== Plasma lipids in diet-induced obese versus lean male Wistar rats ==

Male Wistar rats given a choice of standard chow and a high-fat diet became obese and were compared with age-matched lean rats kept on standard chow only. Plasma phosphatidylcholines, lysophosphatidylcholines, sphingomyelins and carnitines were quantified with a targeted kit. The two groups differ in diet as well as body weight, so changes can reflect either.

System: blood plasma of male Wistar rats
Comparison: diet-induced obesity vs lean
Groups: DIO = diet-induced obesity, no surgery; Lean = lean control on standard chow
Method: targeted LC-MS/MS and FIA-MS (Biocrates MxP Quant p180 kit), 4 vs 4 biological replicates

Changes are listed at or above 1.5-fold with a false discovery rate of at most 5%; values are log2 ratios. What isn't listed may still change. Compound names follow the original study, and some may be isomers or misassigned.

Of 142 compounds tested, 21 were higher and 5 lower in “DIO” than in “Lean”.

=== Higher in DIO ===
PC 38:1: +3.7, 4/4 agree; PC 30:2: +3.1, 4/4 agree; PC 30:0: +2.8, 4/4 agree; PC 32:2: +2.2, 4/4 agree; PC 34:4: +1.8, 4/4 agree; PC 36:6: +1.6, 4/4 agree; SM with a 18:0 acyl chain: +1.5, 4/4 agree; LPC 20:3: +1.3, 4/4 agree; SM with a 18:1 acyl chain: +1.2, 4/4 agree; PC 38:3: +1.2, 4/4 agree; PC 32:3: +1.2, 4/4 agree; LPC 14:0: +1.2, 4/4 agree; PC 36:2: +1.2, 4/4 agree; PC 36:1: +1.1, 4/4 agree; CAR 18:0: +1.1, 4/4 agree; CAR 12:0: +1.1, 4/4 agree; PC 36:0: +1.0, 4/4 agree.
PC O-30:0: +1.0, 4/4 agree; LPC 18:0: +0.7, 4/4 agree; LPC 28:0: +0.7, 4/4 agree; PC O-30:1: +0.7, 4/4 agree.

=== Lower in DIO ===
LPC 17:0: -1.1, 4/4 agree; CAR 4:0: -1.0, 4/4 agree; Carnitine: -0.8, 4/4 agree; PC 38:5: -0.7, 4/4 agree; CAR 2:0: -0.7, 4/4 agree.

The strongest increases are in minor phosphatidylcholines such as PC 38:1, PC 30:2 and PC 30:0, alongside sphingomyelins with 18:0 and 18:1 acyl chains. LPC 17:0, an odd-chain species, falls, as do free carnitine, acetylcarnitine (CAR 2:0) and butyrylcarnitine (CAR 4:0). Many of the same shifts are seen in other groups fed the high-fat diet, including gastric bypass rats, so they most likely track diet composition rather than obesity as such.